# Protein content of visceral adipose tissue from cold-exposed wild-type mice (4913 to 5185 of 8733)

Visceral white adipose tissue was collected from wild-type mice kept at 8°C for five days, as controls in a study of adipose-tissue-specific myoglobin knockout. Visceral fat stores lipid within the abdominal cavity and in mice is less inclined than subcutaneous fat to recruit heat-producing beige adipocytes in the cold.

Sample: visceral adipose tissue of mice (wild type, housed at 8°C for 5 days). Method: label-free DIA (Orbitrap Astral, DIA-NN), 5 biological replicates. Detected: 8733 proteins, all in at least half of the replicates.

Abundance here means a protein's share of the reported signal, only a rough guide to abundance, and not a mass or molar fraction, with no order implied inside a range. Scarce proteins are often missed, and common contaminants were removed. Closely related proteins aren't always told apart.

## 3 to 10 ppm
gene	protein id	protein
Aagab	Q8R2R3	Alpha- and gamma-adaptin-binding protein p34
Abhd17b	Q7M759	Alpha/beta hydrolase domain-containing protein 17B
Add2	Q9QYB8	Beta-adducin
Agap3	Q8VHH5	Arf-GAP with GTPase, ANK repeat and PH domain-containing protein 3
Ago1	Q8CJG1	Protein argonaute-1
Agpat4	Q8K4X7	1-acyl-sn-glycerol-3-phosphate acyltransferase delta
Alg8	Q6P8H8	Dolichyl pyrophosphate Glc1Man9GlcNAc2 alpha-1,3-glucosyltransferase
Alkbh7	Q9D6Z0	Alpha-ketoglutarate-dependent dioxygenase alkB homolog 7, mitochondrial
Amotl2	Q8K371	Angiomotin-like protein 2
Antkmt	Q501J2	Adenine nucleotide translocase lysine N-methyltransferase
Apaf1	O88879	Apoptotic protease-activating factor 1
Apcdd1	Q3U128	Protein APCDD1
Arfip2	Q8K221	Arfaptin-2
Arhgap31	A6X8Z5	Rho GTPase-activating protein 31
Ash2l	Q91X20	Set1/Ash2 histone methyltransferase complex subunit ASH2
Aspdh	Q9DCQ2	Aspartate dehydrogenase domain-containing protein
Atp11a	P98197	Phospholipid-transporting ATPase IH
Atpaf1	Q811I0	ATP synthase mitochondrial F1 complex assembly factor 1
Bdh2	Q8JZV9	Dehydrogenase/reductase SDR family member 6
Bmp1	P98063	Bone morphogenetic protein 1
Bok	O35425	Bcl-2-related ovarian killer protein
Btf3	Q64152	Transcription factor BTF3
Btk	P35991	Tyrosine-protein kinase BTK
Cadm3	Q99N28	Cell adhesion molecule 3
Camk1d	Q8BW96	Calcium/calmodulin-dependent protein kinase type 1D
Casp9	Q8C3Q9	Caspase-9
Ccdc134	Q8C7V8	Coiled-coil domain-containing protein 134
Ccdc88a	Q5SNZ0	Girdin
Ccdc97	Q9DBT3	Coiled-coil domain-containing protein 97
Ccl9	P51670	C-C motif chemokine 9
Cd274	Q9EP73	Programmed cell death 1 ligand 1
Ces1	Q8VCC2	Liver carboxylesterase 1
Ces2e	Q8BK48	Pyrethroid hydrolase Ces2e
Chd2	E9PZM4	Chromodomain-helicase-DNA-binding protein 2
Chm	Q9QXG2	Rab proteins geranylgeranyltransferase component A 1
Cmtm3	Q99LJ5	CKLF-like MARVEL transmembrane domain-containing protein 3
Cnot9	Q9JKY0	CCR4-NOT transcription complex subunit 9
Col3a1	P08121	Collagen alpha-1(III) chain
Col5a1	O88207	Collagen alpha-1(V) chain
Cox6a1	P43024	Cytochrome c oxidase subunit 6A1, mitochondrial
Cpeb2	Q812E0	Cytoplasmic polyadenylation element-binding protein 2
Cpsf7	Q8BTV2	Cleavage and polyadenylation specificity factor subunit 7
Crybg3	Q80W49	Beta/gamma crystallin domain-containing protein 3
Ctu1	Q99J10	Cytoplasmic tRNA 2-thiolation protein 1
Cuedc1	Q8R3V6	CUE domain-containing protein 1
Cwc22	Q8C5N3	Pre-mRNA-splicing factor CWC22 homolog
Cyp2c40	P56657	Cytochrome P450 2C40
D17h6s53e	Q9Z1R4	Uncharacterized protein C6orf47 homolog
D8Ertd738e	Q8R1F0	Leydig cell tumor 10 kDa protein homolog
Ddx27	Q921N6	Probable ATP-dependent RNA helicase DDX27
Ddx41	Q91VN6	Probable ATP-dependent RNA helicase DDX41
Ddx50	Q99MJ9	ATP-dependent RNA helicase DDX50
Dlc1	Q9R0Z9	Rho GTPase-activating protein 7
Dok1	P97465	Docking protein 1
Dpy19l1	A6X919	Protein C-mannosyl-transferase DPY19L1
Dtna	Q9D2N4	Dystrobrevin alpha
Dtx2	Q8R3P2	Probable E3 ubiquitin-protein ligase DTX2
Dut	Q9CQ43	Deoxyuridine 5'-triphosphate nucleotidohydrolase
Egflam	Q4VBE4	Pikachurin
Elmo3	Q8BYZ7	Engulfment and cell motility protein 3
Eny2	Q9JIX0	Transcription and mRNA export factor ENY2
Epha2	Q03145	Ephrin type-A receptor 2
Exosc4	Q921I9	Exosome complex component RRP41
Exosc5	Q9CRA8	Exosome complex component RRP46
Exosc8	Q9D753	Exosome complex component RRP43
Fam13a	Q8BGI4	Protein FAM13A
Fam210b	Q9D8B6	Protein FAM210B, mitochondrial
Fam241a	Q9CZL2	Uncharacterized protein FAM241A
Fam3a	Q9D8T0	Protein FAM3A
Flt4	P35917	Vascular endothelial growth factor receptor 3
Fmod	P50608	Fibromodulin
Fstl1	Q62356	Follistatin-related protein 1
Fto	Q8BGW1	Alpha-ketoglutarate-dependent dioxygenase FTO
Fundc1	Q9DB70	FUN14 domain-containing protein 1
G0s2	Q61585	G0/G1 switch protein 2
Galt	Q03249	Galactose-1-phosphate uridylyltransferase
Ggcx	Q9QYC7	Vitamin K-dependent gamma-carboxylase
Golga7	Q91W53	Golgin subfamily A member 7
Gorasp1	Q91X51	Golgi reassembly-stacking protein 1
Gpr137b	Q8BNQ3	Integral membrane protein GPR137B
Gpr180	Q8BPS4	Integral membrane protein GPR180
Grsf1	Q8C5Q4	G-rich sequence factor 1
Gtf2b	P62915	Transcription initiation factor IIB
H2bc21	Q64524	Histone H2B type 2-E
Hdac3	O88895	Histone deacetylase 3
Hdac4	Q6NZM9	Histone deacetylase 4
Hlcs	Q920N2	Biotin--protein ligase
Ifit3	Q64345	Interferon-induced protein with tetratricopeptide repeats 3
Ifrd1	P19182	Interferon-related developmental regulator 1
Ift22	Q9DAI2	Intraflagellar transport protein 22 homolog
Igkv9-120	P01639	Immunoglobulin kappa chain variable 9-120
Il3ra	P26952	Interleukin-3 receptor subunit alpha
Il6st	Q00560	Interleukin-6 receptor subunit beta
Ints6	Q6PCM2	Integrator complex subunit 6
Irf5	P56477	Interferon regulatory factor 5
Irgm2	A0A140LIF8	Immunity-related GTPase family M protein 2
Isca2	Q9DCB8	Iron-sulfur cluster assembly 2 homolog, mitochondrial
Itga4	Q00651	Integrin alpha-4
Kirrel1	Q80W68	Kin of IRRE-like protein 1
Klhdc4	Q921I2	Kelch domain-containing protein 4
Kynu	Q9CXF0	Kynureninase
Lamtor5	Q9D1L9	Ragulator complex protein LAMTOR5
Ldlr	P35951	Low-density lipoprotein receptor
Lhfpl2	Q8BGA2	LHFPL tetraspan subfamily member 2 protein
Lmod1	Q8BVA4	Leiomodin-1
Lrch1	P62046	Leucine-rich repeat and calponin homology domain-containing protein 1
Lrrn4cl	Q3TYX2	LRRN4 C-terminal-like protein
Lrsam1	Q80ZI6	E3 ubiquitin-protein ligase LRSAM1
Lsm8	Q6ZWM4	U6 snRNA-associated Sm-like protein LSm8
Mad2l1	Q9Z1B5	Mitotic spindle assembly checkpoint protein MAD2A
Mars2	Q499X9	Methionine--tRNA ligase, mitochondrial
Masp2	Q91WP0	Mannan-binding lectin serine protease 2
Mcm4	P49717	DNA replication licensing factor MCM4
Mcpt4	P21812	Mast cell protease 4
Mgat1	P27808	Alpha-1,3-mannosyl-glycoprotein 2-beta-N-acetylglucosaminyltransferase
Mien1	Q9CQ86	Migration and invasion enhancer 1
Mindy2	Q6PDI6	Ubiquitin carboxyl-terminal hydrolase MINDY-2
Mmp12	P34960	Macrophage metalloelastase
Mob3a	Q8BSU7	MOB kinase activator 3A
Mocs2	Q9Z223	Molybdopterin synthase catalytic subunit
Mrpl16	Q99N93	Large ribosomal subunit protein uL16m
Mrpl30	Q9D7N6	Large ribosomal subunit protein uL30m
Mrpl55	Q9CZ83	Large ribosomal subunit protein mL55
Mrs2	Q5NCE8	Magnesium transporter MRS2 homolog, mitochondrial
mt-Nd2	P03893	NADH-ubiquinone oxidoreductase chain 2
Mtg1	Q8R2R6	Mitochondrial ribosome-associated GTPase 1
Mtmr10	Q7TPM9	Myotubularin-related protein 10
Mvd	Q99JF5	Diphosphomevalonate decarboxylase
Myh4	Q5SX39	Myosin-4
Nars2	Q8BGV0	Asparaginyl-tRNA synthetase
Nat10	Q8K224	RNA cytidine acetyltransferase
Ncam1	P13595	Neural cell adhesion molecule 1
Ncf4	P97369	Neutrophil cytosol factor 4
Ndufaf3	Q9JKL4	NADH dehydrogenase [ubiquinone] 1 alpha subcomplex assembly factor 3
Ndufaf6	A2AIL4	NADH dehydrogenase (ubiquinone) complex I, assembly factor 6
Nfic	P70255	Nuclear factor 1 C-type
Nfu1	Q9QZ23	NFU1 iron-sulfur cluster scaffold homolog, mitochondrial
Nkiras2	Q9CR56	NF-kappa-B inhibitor-interacting Ras-like protein 2
Nosip	Q9D6T0	Nitric oxide synthase-interacting protein
Notch2	O35516	Neurogenic locus notch homolog protein 2
Npc1	O35604	NPC intracellular cholesterol transporter 1
Ntan1	Q64311	Protein N-terminal asparagine amidohydrolase
Ntpcr	Q9CQA9	Cancer-related nucleoside-triphosphatase homolog
Ntrk2	P15209	BDNF/NT-3 growth factors receptor
Nudcd3	Q8R1N4	NudC domain-containing protein 3
Nudt6	Q8CH40	Nucleoside diphosphate-linked moiety X motif 6
Nufip2	Q5F2E7	FMR1-interacting protein NUFIP2
Nup107	Q8BH74	Nuclear pore complex protein Nup107
Nup43	P59235	Nucleoporin Nup43
Nup85	Q8R480	Nuclear pore complex protein Nup85
Oma1	Q9D8H7	Metalloendopeptidase OMA1, mitochondrial
Otud7b	B2RUR8	OTU domain-containing protein 7B
P01807	P01807	Ig heavy chain V region X44
P2rx7	Q9Z1M0	P2X purinoceptor 7
Paip1	Q8VE62	Polyadenylate-binding protein-interacting protein 1
Pank1	Q8K4K6	Pantothenate kinase 1
Pbdc1	Q9D0B6	Protein PBDC1
Pcmtd2	Q8BHD8	Protein-L-isoaspartate O-methyltransferase domain-containing protein 2
Pcp4l1	Q6W8Q3	Purkinje cell protein 4-like protein 1
Pde4dip	Q80YT7	Myomegalin
Pde8a	O88502	High affinity cAMP-specific and IBMX-insensitive 3',5'-cyclic phosphodiesterase 8A
Pdlim3	O70209	PDZ and LIM domain protein 3
Pdlim4	P70271	PDZ and LIM domain protein 4
Pex26	Q8BGI5	Peroxisome assembly protein 26
Pex7	P97865	Peroxisomal targeting signal 2 receptor
Pgm2l1	Q8CAA7	Glucose 1,6-bisphosphate synthase
Phaf1	Q922R1	Phagosome assembly factor 1
Phka1	P18826	Phosphorylase b kinase regulatory subunit alpha, skeletal muscle isoform
Pik3r2	O08908	Phosphatidylinositol 3-kinase regulatory subunit beta
Pitpnm1	O35954	Membrane-associated phosphatidylinositol transfer protein 1
Pkd2	O35245	Polycystin-2
Pla2g7	Q60963	Platelet-activating factor acetylhydrolase
Pld2	P97813	Phospholipase D2
Plekhm1	Q7TSI1	Pleckstrin homology domain-containing family M member 1
Pomgnt1	Q91X88	Protein O-linked-mannose beta-1,2-N-acetylglucosaminyltransferase 1
Pomgnt2	Q8BW41	Protein O-linked-mannose beta-1,4-N-acetylglucosaminyltransferase 2
Ppp1r37	Q8BKR5	Protein phosphatase 1 regulatory subunit 37
Prex2	Q3LAC4	Phosphatidylinositol 3,4,5-trisphosphate-dependent Rac exchanger 2 protein
Prkaa2	Q8BRK8	5'-AMP-activated protein kinase catalytic subunit alpha-2
Psen1	P49769	Presenilin-1
Psmg4	P0C7N9	Proteasome assembly chaperone 4
Ptcd1	Q8C2E4	Pentatricopeptide repeat-containing protein 1, mitochondrial
Pus1	Q9WU56	Pseudouridylate synthase 1 homolog
Pwwp3a	Q6DID5	PWWP domain-containing DNA repair factor 3A
Q3UE31	Q3UE31	Uncharacterized protein KIAA0930 homolog
Q9CRC3	Q9CRC3	UPF0235 protein C15orf40 homolog
Rab38	Q8QZZ8	Ras-related protein Rab-38
Rab40c	Q8VHQ4	Ras-related protein Rab-40C
Rabep2	Q91WG2	Rab GTPase-binding effector protein 2
Ranbp6	Q8BIV3	Ran-binding protein 6
Ranbp9	P69566	Ran-binding protein 9
Rbm15	Q0VBL3	RNA-binding protein 15
Rbm26	Q6NZN0	RNA-binding protein 26
Rcn1	Q05186	Reticulocalbin-1
Rdh12	Q8BYK4	Retinol dehydrogenase 12
Rel	P15307	Proto-oncogene c-Rel
Rfc5	Q9D0F6	Replication factor C subunit 5
Rftn1	Q6A0D4	Raftlin
Rgl2	Q61193	Ral guanine nucleotide dissociation stimulator-like 2
Rrm1	P07742	Ribonucleoside-diphosphate reductase large subunit
Scrn1	Q9CZC8	Secernin-1
Secisbp2l	Q6A098	Selenocysteine insertion sequence-binding protein 2-like
Shoc2	O88520	Leucine-rich repeat protein SHOC-2
Slc25a16	Q8C0K5	Solute carrier family 25 member 16
Slc25a32	Q8BMG8	Solute carrier family 25 member 32
Slc30a9	Q5IRJ6	Proton-coupled zinc antiporter SLC30A9, mitochondrial
Slc31a1	Q8K211	High affinity copper uptake protein 1
Slc4a2	P13808	Anion exchange protein 2
Slit3	Q9WVB4	Slit homolog 3 protein
Smoc2	Q8CD91	SPARC-related modular calcium-binding protein 2
Smpd3	Q9JJY3	Sphingomyelin phosphodiesterase 3
Sms	P97355	Spermine synthase
Smyd3	Q9CWR2	Histone-lysine N-methyltransferase SMYD3
Snx14	Q8BHY8	Sorting nexin-14
Snx15	Q91WE1	Sorting nexin-15
Snx33	Q4VAA7	Sorting nexin-33
Spns1	Q8R0G7	Protein spinster homolog 1
Srrm1	Q52KI8	Serine/arginine repetitive matrix protein 1
Stambpl1	Q76N33	AMSH-like protease
Stard5	Q9EPQ7	StAR-related lipid transfer protein 5
Stard7	Q8R1R3	StAR-related lipid transfer protein 7, mitochondrial
Tango2	P54797	Transport and Golgi organization 2 homolog
Tarbp2	P97473	RISC-loading complex subunit TARBP2
Tbl1xr1	Q8BHJ5	F-box-like/WD repeat-containing protein TBL1XR1
Tex2	Q6ZPJ0	Testis-expressed protein 2
Thg1l	Q9CY52	Probable tRNA(His) guanylyltransferase
Thtpa	Q8JZL3	Thiamine-triphosphatase
Timm8b	P62077	Mitochondrial import inner membrane translocase subunit Tim8 B
Timp3	P39876	Metalloproteinase inhibitor 3
Tlcd2	Q8VC26	TLC domain-containing protein 2
Tmco6	Q8BQX5	Transmembrane and coiled-coil domain-containing protein 6
Tmed1	Q3V009	Transmembrane emp24 domain-containing protein 1
Tmem119	Q8R138	Transmembrane protein 119
Tmem141	A2AJB2	Transmembrane protein 141
Tmem147	Q9CQG6	BOS complex subunit TMEM147
Tmem161a	Q8VCA6	Transmembrane protein 161A
Tmem182	B2RVY9	Transmembrane protein 182
Tmem209	Q8BRG8	Transmembrane protein 209
Tmsb4x	P20065	Thymosin beta-4
Tnnt3	Q9QZ47	Troponin T, fast skeletal muscle
Tor3a	Q9ER38	Torsin-3A
Tpcn1	Q9EQJ0	Two pore calcium channel protein 1
Tprkb	Q8QZZ7	EKC/KEOPS complex subunit Tprkb
Tra2a	Q6PFR5	Transformer-2 protein homolog alpha
Trappc14	Q3UTZ3	Trafficking protein particle complex subunit 14
Trip4	Q9QXN3	Activating signal cointegrator 1
Trmu	Q9DAT5	Mitochondrial tRNA-specific 2-thiouridylase 1
Tspan9	Q8BJU2	Tetraspanin-9
Tubgcp3	P58854	Gamma-tubulin complex component 3
Ube2r2	Q6ZWZ2	Ubiquitin-conjugating enzyme E2 R2
Ubqln1	Q8R317	Ubiquilin-1
Uqcc2	Q9CQY6	Ubiquinol-cytochrome c reductase complex assembly factor 2
Usp20	Q8C6M1	Ubiquitin carboxyl-terminal hydrolase 20
Usp39	Q3TIX9	Ubiquitin carboxyl-terminal hydrolase 39
Vamp5	Q9Z2P8	Vesicle-associated membrane protein 5
Vangl1	Q80Z96	Vang-like protein 1
Vma12	Q5SYH2	Vacuolar ATPase assembly protein VMA12
Vps28	Q9D1C8	Vacuolar protein sorting-associated protein 28 homolog
Vsig10	D3YX43	V-set and immunoglobulin domain-containing protein 10
Vsir	Q9D659	V-type immunoglobulin domain-containing suppressor of T-cell activation
Wars2	Q9CYK1	Tryptophan--tRNA ligase, mitochondrial
Was	P70315	Actin nucleation-promoting factor WAS
Washc2	Q6PGL7	WASH complex subunit 2
Wdfy2	Q8BUB4	WD repeat and FYVE domain-containing protein 2
Wdr41	Q3UDP0	WD repeat-containing protein 41
Yap1	P46938	Transcriptional coactivator YAP1
Yeats4	Q9CR11	YEATS domain-containing protein 4
Ythdf1	P59326	YTH domain-containing family protein 1
Zbtb8os	Q505B7	Protein archease
Zc3hc1	Q80YV2	Zinc finger C3HC-type protein 1
Zdhhc5	Q8VDZ4	Palmitoyltransferase ZDHHC5
Zfyve21	Q8VCM3	Zinc finger FYVE domain-containing protein 21
Znf622	Q91VY9	Cytoplasmic 60S subunit biogenesis factor ZNF622